MTD1, Methylenetetrahydrofolate dehydrogenase [NAD(+)] in Saccharomyces cerevisiae

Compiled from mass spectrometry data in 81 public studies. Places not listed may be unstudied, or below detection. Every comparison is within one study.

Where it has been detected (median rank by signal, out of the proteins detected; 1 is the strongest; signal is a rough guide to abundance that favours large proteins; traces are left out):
- meiotic cells  no. 760 of 2600 (1 study)
- cultured cells  no. 900 of 3100 (76 studies, middle half 640 to 1300)
- colonies  no. 1100 of 2500 (1 study)

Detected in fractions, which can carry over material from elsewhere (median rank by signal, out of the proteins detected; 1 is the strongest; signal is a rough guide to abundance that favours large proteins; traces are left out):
- cultured cells, soluble fraction  no. 530 of 2700 (1 study)
- cultured cells, cytosol  no. 750 of 2600 (1 study)

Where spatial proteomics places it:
- cytosol  yeast cells

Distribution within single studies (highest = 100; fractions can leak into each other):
- fractions of cultured cells: 100 kDa filter retentate 100, 50 kDa filter retentate 18, 30 kDa filter retentate 12
- fractions of cultured cells: cytosol 100, 3,000 g pellet 19, 12,000 g pellet 14, 24,000 g pellet 12, down to 78,000 g pellet 3

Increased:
- soluble fraction of Saccharomyces cerevisiae cultures | 46 °C for 30 min vs 25 °C | 1.7x (n=3)
- Saccharomyces cerevisiae chemostat cultures at dilution rate 0.2 per hour | nitrogen limitation (C/N 30) vs carbon limitation | 2.1x (n=2)
- Saccharomyces cerevisiae chemostat cultures at dilution rate 0.2 per hour | nitrogen limitation (C/N 50) vs carbon limitation | 3.2x (n=2)
- Saccharomyces cerevisiae chemostat cultures at dilution rate 0.2 per hour | nitrogen limitation (C/N 115) vs carbon limitation | 2.5x (n=2)
- ymr1∆ inp53∆ mutant Saccharomyces cerevisiae cells | tryptophan-lacking vs tryptophan-containing medium, both in hydroxyurea | 2.1x (n=3)
- Saccharomyces cerevisiae cells | 42 °C for 60 min vs 25 °C, Hsf1-depleted Msn2/4-deleted cells | 5.4x (n=3)
- Saccharomyces cerevisiae cells | 37 °C for 60 min vs 25 °C, Hsf1-depleted Msn2/4-deleted cells | 8.5x (n=3)
- Saccharomyces cerevisiae anchor-away strain cells | Hsf1 depletion with Msn2/Msn4 deletion vs control strain, at 37 °C for 30 min | 4.1x (n=3)
- Saccharomyces cerevisiae BY4741 rrp6 deletion cells vs Saccharomyces cerevisiae BY4741 wild-type cells | rrp6 deletion vs wild type, both naive | 1.6x (n=4)
- clarified lysate of Saccharomyces cerevisiae BY4742 cells from log-phase culture | desiccated and rehydrated soluble fraction vs total lysate | 2.2x (n=3)
- Saccharomyces cerevisiae cells | ethanol vs glucose as carbon source, wild type | 1.5x (n=4)
- baker's yeast cells | FAS2 promoter and 5' UTR swap vs wild type | 1.8x (n=4)
- haploid Saccharomyces cerevisiae cells grown in SCD medium | prior heat shock vs no heat shock, 1 h glucose starvation | 1.6x (n=4)
- haploid Saccharomyces cerevisiae cells grown in SCD medium | prior heat shock vs no heat shock, 1 h glucose starvation with antimycin A | 1.7x (n=4)
- haploid Saccharomyces cerevisiae cells grown in SCD medium | prior heat shock vs no heat shock, 20 h glucose starvation with antimycin A | 1.9x (n=4)

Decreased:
- Saccharomyces cerevisiae W303-derived yeast cells | atg13 pho81 double deletion vs wild type, both under phosphate starvation | 1.5x (n=3)

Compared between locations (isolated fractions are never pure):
- Saccharomyces cerevisiae cells expressing Elo3 bait grown in SCD complete medium | Elo3-isolated ER membranes vs whole cell lysate | 2.4x lower (n=3)
- Saccharomyces cerevisiae cells expressing Rtn1 bait grown in SCD complete medium | Rtn1-isolated ER membranes vs whole cell lysate | 2.3x lower (n=3)